## SM 18:0;O3/16:0

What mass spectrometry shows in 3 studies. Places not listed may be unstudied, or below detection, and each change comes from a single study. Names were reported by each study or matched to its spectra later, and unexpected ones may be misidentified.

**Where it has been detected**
bone (Homo sapiens) — 1 study
blood plasma (Mus musculus) — 1 study

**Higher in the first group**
pansteatitis vs healthy, in males, in adipose tissue of wild-caught male Mozambique tilapia from Loskop Dam: 21x (n=9)
high-fat diet for 10 weeks vs chow diet, both in adult mice, in blood plasma of male C57BL/6 mice: 2.2x (n=10)